# POLE (DNA polymerase epsilon catalytic subunit A), Homo sapiens [Q07864] (entries 1 to 239 of 478)

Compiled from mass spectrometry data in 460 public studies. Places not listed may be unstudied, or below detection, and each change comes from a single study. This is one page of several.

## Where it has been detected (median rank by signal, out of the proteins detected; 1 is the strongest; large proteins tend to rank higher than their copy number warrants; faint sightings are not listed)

iPSC-derived midbrain progenitor cells; #420 of 6700 (1 study)
D283 Med cells; #770 of 9600 (1 study)
TEX cells; #700 of 6800 (1 study)
cervical squamous cell carcinoma cells; #780 of 6300 (1 study)
OCI-Ly1 cells; #940 of 7900 (1 study)
NALM-6 cells; #1000 of 8100 (1 study)
embryoid bodies; #1000 of 7200 (1 study)
HCT-15 cells; #940 of 5400 (1 study)
MUTZ-3 cells; #940 of 4200 (1 study)
RC-K8 cells; #1400 of 7800 (1 study)
HL-60 cells; #1300 of 5700 (3 studies, 820 to 2100)
T-ALL cells; #1500 of 7500 (1 study)
A2780 cells; #1500 of 7600 (2 studies, 1000 to 2000)
Flp-In T-REx 293 cells; #1600 of 8300 (1 study)
WaGa cells (Homo sapiens with Merkel cell polyomavirus); #1100 of 4200 (1 study)
GP2d cells; #1400 of 6200 (1 study)
KBM-7 cells; #1600 of 7500 (1 study)
MEL202 R625G-DEG cells; #1700 of 7900 (1 study)
TIG-3 cells; #1600 of 6700 (1 study)
KYSE-270 cells; #1800 of 8300 (1 study)
SNU-C5 cells (Homo sapiens with Escherichia coli); #2000 of 9100 (1 study)
renal proximal tubular epithelial cells (Homo sapiens with BK polyomavirus); #1900 of 7500 (1 study)
COR-L24 cells; #2000 of 8500 (1 study)
Flp-In 293 cells; #1900 of 7700 (1 study)
ovarian clear cell carcinoma cells; #1700 of 6100 (1 study)
MOLT-4 cells; #1700 of 5600 (2 studies, 1600 to 1700)
SNU-C5 cells; #2100 of 8000 (1 study)
renal proximal tubular epithelial cells; #2100 of 7500 (1 study)
OCI-AML3 cells; #1700 of 5100 (2 studies, 870 to 2600)
1321N1 cells; #2500 of 11000 (1 study)
A673 cells; #1900 of 5900 (2 studies, 1100 to 2800)
lymphoma cell lines; #2400 of 9100 (1 study)
LM2 cells; #2200 of 7400 (1 study)
RKO cells; #2200 of 6500 (6 studies, 1100 to 3200)
HAP1 cells; #2300 of 7100 (10 studies, middle half 1800 to 2700)
NB4 cells; #2100 of 6000 (1 study)
MCF7 and T47D cells; #2300 of 7400 (1 study)
A549 cells (Homo sapiens with Simian adenovirus Y25 with Severe acute respiratory syndrome coronavirus 2); #2200 of 6400 (1 study)
HEK293 Flp-In cells; #2600 of 8400 (1 study)
HMy2.C1R cells; #2500 of 7700 (1 study)
ML-2 cells; #2200 of 5800 (1 study)
293T cells; #2500 of 7600 (1 study)
293T cells (Homo sapiens with Severe acute respiratory syndrome coronavirus 2); #2500 of 7600 (1 study)
LS180 cells; #3000 of 11000 (1 study)
K562 cells; #2300 of 6200 (19 studies, middle half 1700 to 3300)
U1 cells (Homo sapiens with Human immunodeficiency virus 1); #2400 of 6400 (1 study)
A549-ACE2 cells; #2200 of 5700 (2 studies, 2200 to 2300)
T2 cells; #2000 of 4700 (1 study)
esophagus; #1500 of 2500 (2 studies, 620 to 2400)
KG-1a cells; #2300 of 6000 (1 study)
2-cell embryo; #2300 of 6100 (1 study)
NT2-D1 cells; #2100 of 4800 (1 study)
KM12 cells; #2500 of 6700 (1 study)
22Rv1 cells; #2400 of 6300 (4 studies, 2200 to 3700)
MKL-1 cells (Homo sapiens with Merkel cell polyomavirus); #1900 of 3900 (1 study)
PLB-985 cells; #2300 of 5900 (1 study)
U2OS cells; #2500 of 6700 (11 studies, middle half 1900 to 3100)
K029A cells; #2500 of 6600 (1 study)
BT-20 cells; #2800 of 8100 (1 study)
JJN-3 cells; #2800 of 8400 (1 study)
SCaBER cells; #2300 of 5400 (1 study)
trophectoderm-like cells; #2900 of 8600 (1 study)
cancer cell lines; #2600 of 6900 (2 studies, 1800 to 3400)
A549-ACE2 cells (Homo sapiens with Severe acute respiratory syndrome coronavirus 2); #2400 of 5700 (2 studies, 2300 to 2400)
MCF-7 cells; #2700 of 7200 (13 studies, middle half 1800 to 4000)
urothelial cells (Homo sapiens with BK polyomavirus); #2700 of 7500 (1 study)
NCI-H1568 cells; #2700 of 7200 (1 study)
U937 cells; #2500 of 6100 (4 studies, 1300 to 3300)
OVCAR-8 cells; #2600 of 6600 (1 study)
naive pluripotent stem cells; #2100 of 4300 (1 study)
GSC456 glioblastoma stem cells; #2700 of 7000 (1 study)
MD55A3 cells; #2800 of 7700 (1 study)
Kasumi-1 cells; #2300 of 5200 (2 studies, 1800 to 2900)
A549 cells (Homo sapiens with Human adenovirus C serotype 5); #2400 of 5600 (1 study)
OV81.2 cells; #2800 of 7200 (1 study)
HEK293 cells; #2700 of 7000 (34 studies, middle half 2100 to 3300)
HCT116 cells; #2600 of 6300 (21 studies, middle half 1500 to 3100)
HT-1080 cells; #3100 of 8500 (2 studies, 2400 to 3800)
HEK293T cells; #2600 of 6200 (31 studies, middle half 1800 to 2800)
PANC-1 cells; #2900 of 7200 (4 studies, 2700 to 3200)
SU.86.86 cells; #3000 of 7900 (1 study)
Huh7 cells (Homo sapiens with Severe acute respiratory syndrome coronavirus 2); #2900 of 7600 (1 study)
UT-7 cells; #2600 of 5900 (1 study)
A549 cells (Homo sapiens with Influenza B virus); #2500 of 5300 (1 study)
SEM cells; #3100 of 8100 (1 study)
urothelial cells; #3000 of 7500 (1 study)
T cells; #2300 of 4400 (1 study)
CCRF-CEM cells; #2100 of 3600 (1 study)
KG-1 cells; #2700 of 6000 (1 study)
vertebra; #2600 of 5700 (1 study)
induced pluripotent stem cells; #3100 of 7700 (14 studies, middle half 2200 to 3700)
HEL92.1.7 cells; #2700 of 5800 (1 study)
Merkel cell carcinoma xenograft tumor (Homo sapiens with Mus musculus); #3600 of 11000 (1 study)
Caco-2 cells; #2900 of 6800 (3 studies, 820 to 3200)
Huh7 cells; #3100 of 7600 (5 studies, 1700 to 3800)
embryonic stem cells; #3000 of 7200 (5 studies, 1600 to 4900)
THP-1 cells; #2700 of 6000 (8 studies, middle half 2100 to 3200)
SUP-T1 cells; #2000 of 3100 (1 study)
HSB-2 cells; #2000 of 3300 (1 study)
Ishikawa cells; #2900 of 6800 (1 study)
EOL-1 cells; #2700 of 5900 (1 study)
MIA PaCa-2 cells; #2800 of 6100 (5 studies, 1700 to 3400)
GAMG cells; #3000 of 7000 (2 studies)
A549 cells; #3000 of 7100 (16 studies, middle half 2800 to 4200)
OE33 cells; #2700 of 5500 (1 study)
T-REx-293 cells; #3100 of 7100 (2 studies, 2500 to 3600)
HEK293T cells (Homo sapiens with Severe acute respiratory syndrome coronavirus 2); #2600 of 5200 (1 study)
vertebra bone marrow; #2700 of 5400 (1 study)
BLM cells; #3200 of 7700 (1 study)
OCI-AML2 cells; #2900 of 6100 (1 study)
foreskin fibroblasts; #3100 of 7200 (1 study)
A549 cells (Homo sapiens with Influenza A virus); #3400 of 8600 (3 studies, 3400 to 3600)
QBI-293 cells; #3100 of 7000 (1 study)
LNCaP AI cells; #3100 of 6700 (1 study)
Panc 10.05 cells; #2800 of 5500 (1 study)
Ewing sarcoma cells; #3200 of 7300 (1 study)
skull; #2700 of 5100 (1 study)
Jurkat cells; #3200 of 7500 (9 studies, middle half 2100 to 3700)
pelvis bone marrow; #2800 of 5500 (1 study)
P12-ICHIKAWA cells; #2200 of 3300 (1 study)
DLD-1 cells; #3600 of 8900 (3 studies, 1700 to 4400)
CD34+ hematopoietic stem/progenitor cells; #3200 of 7000 (1 study)
Caco-2 cells (Homo sapiens with Severe acute respiratory syndrome coronavirus 2); #3000 of 5900 (2 studies, 2700 to 3200)
placenta barrier model; #3200 of 7200 (1 study)
iPS cells; #3300 of 7100 (2 studies, 2900 to 3700)
blastocyst; #3000 of 5800 (1 study)
SW620 cells; #3200 of 6800 (3 studies, 1200 to 4100)
NCI-H1650 cells; #2300 of 3300 (1 study)
SK-MEL-2 cells; #3200 of 6600 (1 study)
giant cell tumor of bone cells; #3300 of 7000 (1 study)
neural progenitor cells; #3400 of 7500 (2 studies, 2600 to 4200)
Calu-3 cells; #3400 of 7400 (1 study)
mammary epithelial and breast cancer cell lines; #2600 of 4300 (1 study)
HepG2 cells; #3500 of 7700 (9 studies, middle half 3200 to 4600)
iPSC-derived cardiac cells; #3300 of 6800 (1 study)
stem cell-derived cerebral organoids; #2900 of 5600 (1 study)
MM6 cells; #3000 of 5900 (1 study)
osteosarcoma cells; #3300 of 7100 (1 study)
KARPAS-45 cells; #2300 of 3400 (1 study)
BT-549 cells; #3400 of 7500 (1 study)
MOLM-13 cells; #3200 of 6600 (2 studies, 2500 to 3900)
SET-2 cells; #3100 of 5900 (1 study)
bladder cancer cell lines; #2800 of 4900 (1 study)
UM-UC-3 cells; #2600 of 4100 (2 studies, 2000 to 3100)
Huh7 cells (Homo sapiens with MERS coronavirus); #3300 of 6900 (1 study)
germinal vesicle oocytes; #3100 of 6000 (1 study)
SNU-423 cells; #3200 of 6600 (1 study)
iPSC-derived cardiomyocytes; #3700 of 8600 (2 studies, 3600 to 3800)
HaCaT cells; #3700 of 8400 (3 studies, 2900 to 4800)
RS4;11 cells; #3100 of 5800 (1 study)
SK-MEL-28 cells; #4200 of 11000 (1 study)
cultured breast cell line; #3400 of 6900 (1 study)
HUVEC-CS cells; #3100 of 5900 (1 study)
SK-N-BE(2) cells (Homo sapiens with Human alphaherpesvirus 3); #3000 of 5600 (1 study)
A431 cells; #3700 of 8000 (2 studies, 3600 to 3700)
HT-29 cells; #3800 of 8300 (4 studies, 1600 to 5300)
MDA-MB-468 cells; #3400 of 6700 (3 studies, 2800 to 3500)
EA.hy926 cells; #3700 of 7900 (2 studies, 3500 to 3900)
NCI-H2030 cells; #3700 of 7900 (1 study)
Hep3B2.1-7 cells; #3400 of 6600 (1 study)
MDA-MB-231-LM2 cells; #3200 of 5600 (1 study)
SK-N-BE(2) cells; #3400 of 6600 (2 studies, 3000 to 3900)
fibroblasts (Homo sapiens with Murine respirovirus); #3600 of 7300 (1 study)
MCF10A cells; #3600 of 7400 (3 studies, 2800 to 6200)
NCI-H929 cells; #3900 of 8500 (1 study)
colon cancer cells; #3300 of 6100 (1 study)
cultured cancer cells; #3900 of 8300 (1 study)
OECM-1 cells; #3500 of 6700 (1 study)
MelJuSo cells; #3500 of 6700 (1 study)
A549-hACE2 cells (Homo sapiens with Severe acute respiratory syndrome coronavirus 2); #3500 of 6700 (1 study)
SIG-M5 cells; #3300 of 5800 (1 study)
MDA-MB-231 cells; #3400 of 6400 (11 studies, middle half 2800 to 4000)
OCI-AML5 cells; #3300 of 5900 (1 study)
hESC-derived organoids; #3600 of 7200 (1 study)
CD4+ T cells; #3800 of 7700 (2 studies, 3400 to 4200)
LM3 cells; #3100 of 5300 (1 study)
KM12L4a cells; #3200 of 5600 (1 study)
SK-BR-3 cells; #3200 of 5600 (1 study)
SD-1 cells; #3300 of 5700 (1 study)
SUM159PT cells; #3500 of 6400 (3 studies, 2700 to 3800)
Mono-Mac-6 cells; #3400 of 6000 (1 study)
pancreatic cancer cells; #3700 of 7000 (2 studies, 3600 to 3700)
Ewing sarcoma xenograft tumors (Homo sapiens with Mus musculus); #3300 of 5600 (1 study)
HMC3 cells; #4000 of 8100 (2 studies, 3100 to 4800)
Calu-3 cells (Homo sapiens with Severe acute respiratory syndrome coronavirus 2); #3800 of 7400 (2 studies, 3400 to 4200)
cardiac organoids; #3600 of 6600 (1 study)
MAST109 cells; #4100 of 8700 (1 study)
Mast97 cells; #4100 of 8700 (1 study)
MM.1S cells; #4000 of 8300 (1 study)
HCCLM3 cells; #3400 of 5800 (1 study)
neural stem cells; #4100 of 8400 (2 studies, 3500 to 4600)
bone marrow mesenchymal stem cells; #3700 of 7100 (1 study)
A549-hACE2 cells; #3700 of 6700 (1 study)
AML cells; #3400 of 5800 (2 studies, 3300 to 3500)
glioma stem cells; #4200 of 8500 (2 studies, 3100 to 5200)
LX-2 cells; #3800 of 7300 (2 studies, 2900 to 4800)
SKOV3-IP1 cells; #3600 of 6300 (1 study)
PNT1A cells; #3300 of 5300 (1 study)
SK-MEL-147 cells; #4100 of 8000 (1 study)
PL-21 cells; #3500 of 5700 (1 study)
DU145 cells; #3600 of 6000 (1 study)
prostate cancer cells; #4600 of 9600 (1 study)
SH-SY5Y cells; #4300 of 8400 (9 studies, middle half 3000 to 4400)
NCI-H660 cells; #4500 of 9500 (1 study)
NCI-H1975 cells; #4100 of 7900 (1 study)
Ramos cells; #3800 of 6600 (3 studies, 2600 to 4400)
NB1 cells; #4300 of 8300 (2 studies, 3900 to 4600)
osteoblasts; #3900 of 7100 (1 study)
MNT-1 cells; #3600 of 5800 (2 studies, 2200 to 4900)
pluripotent stem cells; #3500 of 5600 (1 study)
Huh7 cells (Homo sapiens with SARS coronavirus); #3800 of 6500 (1 study)
fibroblasts (Homo sapiens with human cytomegalovirus); #3900 of 6600 (1 study)
OVCAR-3 cells; #4400 of 8700 (2 studies, 4000 to 4800)
BT-474 cells; #3700 of 6100 (3 studies, 2900 to 3900)
ME-1 cells; #3600 of 5800 (1 study)
soleus muscle; #3600 of 5800 (1 study)
HaCaT cells (Homo sapiens with Human alphaherpesvirus 1); #3600 of 5800 (1 study)
colorectal cancer organoids; #3900 of 6400 (1 study)
fibroblasts; #4200 of 7500 (2 studies, 3700 to 4600)
PEO1 cells; #3800 of 6300 (1 study)
MV4-11 cells; #4100 of 7000 (4 studies, 3300 to 4700)
N/TERT-1 keratinocytes; #4000 of 6900 (1 study)
LPS141 cells; #4400 of 8200 (1 study)
H460 cells; #3900 of 6500 (1 study)
A375R cells; #3700 of 5600 (1 study)
OV231 cells; #4200 of 7200 (1 study)
T47D cells; #3900 of 6200 (2 studies, 3200 to 4600)
LS1034 cells; #4400 of 7900 (1 study)
pelvis; #3700 of 5400 (1 study)
mesenchymal stem cells; #4200 of 7200 (2 studies, 3300 to 5200)
A375 cells; #4100 of 6500 (6 studies, 1300 to 4900)
CD8+ CAR-T cells; #4000 of 6400 (1 study)
head and neck squamous cell carcinoma tumor; #4900 of 9200 (1 study)
SW480 cells; #4400 of 7400 (6 studies, 1100 to 5200)
JeKo-1 cells; #3800 of 5500 (1 study)
IMR-90 cells; #4400 of 7500 (1 study)
VCaP cells; #4300 of 7100 (1 study)
KCNR cells; #4800 of 8700 (1 study)
A-498 cells; #4400 of 7400 (1 study)